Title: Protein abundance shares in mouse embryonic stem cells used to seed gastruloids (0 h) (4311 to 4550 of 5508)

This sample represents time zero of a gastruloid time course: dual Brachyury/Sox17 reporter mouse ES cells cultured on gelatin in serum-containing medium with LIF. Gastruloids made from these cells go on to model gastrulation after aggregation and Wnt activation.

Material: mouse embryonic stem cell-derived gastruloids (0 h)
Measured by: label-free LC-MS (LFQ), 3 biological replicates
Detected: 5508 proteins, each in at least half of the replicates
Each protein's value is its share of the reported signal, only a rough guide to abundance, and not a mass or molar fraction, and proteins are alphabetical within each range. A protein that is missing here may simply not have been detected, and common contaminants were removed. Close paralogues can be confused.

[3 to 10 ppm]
gene,description
2310022A10Rik,Uncharacterized protein C19orf47 homolog
A430005L14Rik,UPF0688 protein C1orf174 homolog
Aar2,Protein AAR2 homolog
Abhd12,Lysophosphatidylserine lipase ABHD12
Adat1,tRNA-specific adenosine deaminase 1
Akirin2,Akirin-2
Aldh1l1,Cytosolic 10-formyltetrahydrofolate dehydrogenase
Alg5,Dolichyl-phosphate beta-glucosyltransferase
Amot,Angiomotin
Ankrd13a,Ankyrin repeat domain-containing protein 13A
Arap1,"Arf-GAP with Rho-GAP domain, ANK repeat and PH domain-containing protein 1"
Arhgap8,Rho GTPase-activating protein 8
Arhgdib,Rho GDP-dissociation inhibitor 2
Arhgef16,Rho guanine nucleotide exchange factor 16
Arid1b,AT-rich interactive domain-containing protein 1B
As3mt,Arsenite methyltransferase
Atf2,Cyclic AMP-dependent transcription factor ATF-2
Atp6ap2,Renin receptor
Bag5,BAG family molecular chaperone regulator 5
Bak1,Bcl-2 homologous antagonist/killer
Bles03,UPF0696 protein C11orf68 homolog
Bphl,Serine hydrolase BPHL
Brd7,Bromodomain-containing protein 7
Brms1,Breast cancer metastasis-suppressor 1 homolog
Ca3,Carbonic anhydrase 3
Calcoco1,Calcium-binding and coiled-coil domain-containing protein 1
Ccdc137,Coiled-coil domain-containing protein 137
Ccdc88c,Protein Daple
Cdc42ep4,Cdc42 effector protein 4
Cdc6,Cell division control protein 6 homolog
Cdk13,Cyclin-dependent kinase 13
Cdk5rap2,CDK5 regulatory subunit-associated protein 2
Cdkn2aipnl,CDKN2AIP N-terminal-like protein
Cenph,Centromere protein H
Cenpu,Centromere protein U
Cetn3,Centrin-3
Chka,Choline kinase alpha
Clip1,CAP-Gly domain-containing linker protein 1
Cnot7,CCR4-NOT transcription complex subunit 7
Crbn,Protein cereblon
Ctdspl2,CTD small phosphatase-like protein 2
Cux1,Homeobox protein cut-like 1
D2hgdh,"D-2-hydroxyglutarate dehydrogenase, mitochondrial"
Ddx4,ATP-dependent RNA helicase DDX4
Dennd6a,Protein DENND6A
Deptor,DEP domain-containing mTOR-interacting protein
Derpc,Decreased expression in renal and prostate cancer protein
Diaph3,Protein diaphanous homolog 3
Dnajc24,DnaJ homolog subfamily C member 24
Dph7,Diphthine methyltransferase
Dsn1,Kinetochore-associated protein DSN1 homolog
Dusp12,Dual specificity protein phosphatase 12
Dxo,Decapping and exoribonuclease protein
Eea1,Early endosome antigen 1
Eif2ak2,"Interferon-induced, double-stranded RNA-activated protein kinase"
Eif4ebp2,Eukaryotic translation initiation factor 4E-binding protein 2
Ell,RNA polymerase II elongation factor ELL
Elp5,Elongator complex protein 5
Emc4,ER membrane protein complex subunit 4
Faap100,Fanconi anemia core complex-associated protein 100
Fam32a,Protein FAM32A
Fbxo2,F-box only protein 2
Fbxo28,F-box only protein 28
Fra10ac1,Protein FRA10AC1 homolog
Fzd2,Frizzled-2
Galnt2,Polypeptide N-acetylgalactosaminyltransferase 2
Gm2a,Ganglioside GM2 activator
Gmfg,Glia maturation factor gamma
Golm2,Protein GOLM2
Gpx7,Glutathione peroxidase 7
Grk6,G protein-coupled receptor kinase 6
Grpel2,"GrpE protein homolog 2, mitochondrial"
Gtsf1l,Gametocyte-specific factor 1-like
Hax1,HCLS1-associated protein X-1
Hexa,Beta-hexosaminidase subunit alpha
Hif1an,Hypoxia-inducible factor 1-alpha inhibitor
Hjurp,Holliday junction recognition protein
Hmgcr,3-hydroxy-3-methylglutaryl-coenzyme A reductase
Hook2,Protein Hook homolog 2
Hras,GTPase HRas
Htra2,"Serine protease HTRA2, mitochondrial"
Ifrd2,Interferon-related developmental regulator 2
Irf3,Interferon regulatory factor 3
Kansl2,KAT8 regulatory NSL complex subunit 2
Kdm6a,Lysine-specific demethylase 6A
Kmt2d,Histone-lysine N-methyltransferase 2D
Lactb,"Serine beta-lactamase-like protein LACTB, mitochondrial"
Lonp2,"Lon protease homolog 2, peroxisomal"
Lrch2,Leucine-rich repeat and calponin homology domain-containing protein 2
Lyrm4,LYR motif-containing protein 4
Mafg,Transcription factor MafG
Maip1,"m-AAA protease-interacting protein 1, mitochondrial"
Man2b2,Epididymis-specific alpha-mannosidase
Map1a,Microtubule-associated protein 1A
Map2k7,Dual specificity mitogen-activated protein kinase kinase 7
Mcrs1,Microspherule protein 1
Mcu,"Calcium uniporter protein, mitochondrial"
Mea1,Male-enhanced antigen 1
Med18,Mediator of RNA polymerase II transcription subunit 18
Med27,Mediator of RNA polymerase II transcription subunit 27
Med28,Mediator of RNA polymerase II transcription subunit 28
Med7,Mediator of RNA polymerase II transcription subunit 7
Mex3a,Mex3 RNA binding family member A
Mideas,Mitotic deacetylase associated SANT domain protein
Mpg,DNA-3-methyladenine glycosylase
Mrpl50,Large ribosomal subunit protein mL50
Mrpl54,Large ribosomal subunit protein mL54
Mrps18c,Small ribosomal subunit protein bS18m
Mtmr14,"Phosphatidylinositol-3,5-bisphosphate 3-phosphatase MTMR14"
Mzt2,Mitotic-spindle organizing protein 2
Naa38,"N-alpha-acetyltransferase 38, NatC auxiliary subunit"
Ndufaf3,NADH dehydrogenase [ubiquinone] 1 alpha subcomplex assembly factor 3
Ndufaf5,"Arginine-hydroxylase NDUFAF5, mitochondrial"
Nek7,Serine/threonine-protein kinase Nek7
Noa1,Nitric oxide-associated protein 1
Npepl1,Probable aminopeptidase NPEPL1
Nrm,Nurim
Ntpcr,Cancer-related nucleoside-triphosphatase homolog
Nucb2,Nucleobindin-2
Nxt1,NTF2-related export protein 1
Odf2,Outer dense fiber protein 2
Ogfod3,2-oxoglutarate and iron-dependent oxygenase domain-containing protein 3
Otud7b,OTU domain-containing protein 7B
Oxr1,Oxidation resistance protein 1
Pan2,PAN2-PAN3 deadenylation complex catalytic subunit Pan2
Pard3,Partitioning defective 3 homolog
Parp10,Protein mono-ADP-ribosyltransferase PARP10
Pctp,Phosphatidylcholine transfer protein
Pde12,"2',5'-phosphodiesterase 12"
Pdzd11,PDZ domain-containing protein 11
Pecam1,Platelet endothelial cell adhesion molecule
Phf10,PHD finger protein 10
Pikfyve,1-phosphatidylinositol 3-phosphate 5-kinase
Pimreg,Protein PIMREG
Pla2g15,Lysosomal phospholipase A and acyltransferase
Pla2g6,85/88 kDa calcium-independent phospholipase A2
Pnisr,Arginine/serine-rich protein PNISR
Pole4,DNA polymerase epsilon subunit 4
Polr3d,DNA-directed RNA polymerase III subunit RPC4
Polrmt,"DNA-directed RNA polymerase, mitochondrial"
Ppox,Protoporphyrinogen oxidase
Ppt1,Palmitoyl-protein thioesterase 1
Pvr,Cd155
Pycr1,"Pyrroline-5-carboxylate reductase 1, mitochondrial"
Q5EBG8,Uncharacterized protein C1orf50 homolog
Ralgapb,Ral GTPase-activating protein subunit beta
Reep6,Receptor expression-enhancing protein 6
Rela,Transcription factor p65
Renbp,N-acylglucosamine 2-epimerase
Rere,Arginine-glutamic acid dipeptide repeats protein
Rest,RE1-silencing transcription factor
Rfx1,MHC class II regulatory factor RFX1
Rgs10,Regulator of G-protein signaling 10
Rhog,Rho-related GTP-binding protein RhoG
Rilpl1,RILP-like protein 1
Ripk3,Receptor-interacting serine/threonine-protein kinase 3
Rlf,Rearranged L-myc fusion sequence
Rnf14,E3 ubiquitin-protein ligase RNF14
Rnf220,E3 ubiquitin-protein ligase Rnf220
Rp2,Protein XRP2
Sash1,SAM and SH3 domain-containing protein 1
Scaf1,"Splicing factor, arginine/serine-rich 19"
Sco2,"Protein SCO2 homolog, mitochondrial"
Scrn1,Secernin-1
Sdcbp,Syntenin-1
Sdf4,45 kDa calcium-binding protein
Selenos,Selenoprotein S
Senp1,Sentrin-specific protease 1
Sepsecs,O-phosphoseryl-tRNA(Sec) selenium transferase
Sestd1,SEC14 domain and spectrin repeat-containing protein 1
Sfmbt2,Scm-like with four MBT domains protein 2
Sgf29,SAGA-associated factor 29
Sh2b1,SH2B adapter protein 1
Sh3bp4,SH3 domain-binding protein 4
Shcbp1,SHC SH2 domain-binding protein 1
Sin3b,Paired amphipathic helix protein Sin3b
Sirt2,NAD-dependent protein deacetylase sirtuin-2
Slc12a4,Solute carrier family 12 member 4
Slc25a15,Mitochondrial ornithine transporter 1
Slc27a4,Long-chain fatty acid transport protein 4
Slc31a1,High affinity copper uptake protein 1
Slc35a4,
Slc35f2,Solute carrier family 35 member F2
Smyd3,Histone-lysine N-methyltransferase SMYD3
Sorl1,Sortilin-related receptor
Sp3,Transcription factor Sp3
Specc1,Cytospin-B
Specc1l,Cytospin-A
Spg21,Maspardin
Spg7,Mitochondrial inner membrane m-AAA protease component paraplegin
Spns1,Protein spinster homolog 1
Spty2d1,Protein SPT2 homolog
Srcap,Snf2-related CREBBP activator protein
Stat2,Signal transducer and activator of transcription 2
Steep1,STING ER exit protein
Syvn1,E3 ubiquitin-protein ligase synoviolin
Szrd1,SUZ RNA-binding domain-containing
Tasor2,Protein TASOR 2
Tbp/Tbpl2,TATA-box-binding protein
Tbpl1,TATA box-binding protein-like 1
Tbrg1,Transforming growth factor beta regulator 1
Telo2,Telomere length regulation protein TEL2 homolog
Tgm2,Protein-glutamine gamma-glutamyltransferase 2
Thap11,THAP domain-containing protein 11
Timmdc1,"Complex I assembly factor TIMMDC1, mitochondrial"
Tmem263,Transmembrane protein 263
Tmem9,Proton-transporting V-type ATPase complex assembly regulator TMEM9
Tnrc6b,Trinucleotide repeat-containing gene 6B protein
Top3a,DNA topoisomerase 3-alpha
Tor3a,Torsin-3A
Tp53rkb,EKC/KEOPS complex subunit Tp53rkb
Traf2,TNF receptor-associated factor 2
Trip11,Thyroid hormone receptor interactor 11
Trip4,Activating signal cointegrator 1
Tro,Melanoma-associated antigen D1
Trp53i11,Tumor protein p53-inducible protein 11
Tsc2,Tuberin
Tsen2,tRNA-splicing endonuclease subunit Sen2
Tsr2,Pre-rRNA-processing protein TSR2 homolog
Tssc4,U5 small nuclear ribonucleoprotein TSSC4
Ttc33,Tetratricopeptide repeat protein 33
Ttf1,Transcription termination factor 1
Tulp3,Tubby-related protein 3
Ubap1,Ubiquitin-associated protein 1
Uqcc2,Ubiquinol-cytochrome c reductase complex assembly factor 2
Usp3,Ubiquitin carboxyl-terminal hydrolase 3
Uxt,Protein UXT
Vma12,Vacuolar ATPase assembly protein VMA12
Vps16,Vacuolar protein sorting-associated protein 16 homolog
Vrtn,Vertnin
Wac,WW domain-containing adapter protein with coiled-coil
Washc3,WASH complex subunit 3
Wdr73,Integrator complex assembly factor WDR73
Wdr91,WD repeat-containing protein 91
Wls,Protein wntless homolog
Yipf3,Protein YIPF3
Zc3h8,Zinc finger CCCH domain-containing protein 8
Zfand1,AN1-type zinc finger protein 1
Zfp640,
Zrsr2/Zrsr2-ps1,U2 small nuclear ribonucleoprotein auxiliary factor 35 kDa subunit-related protein 2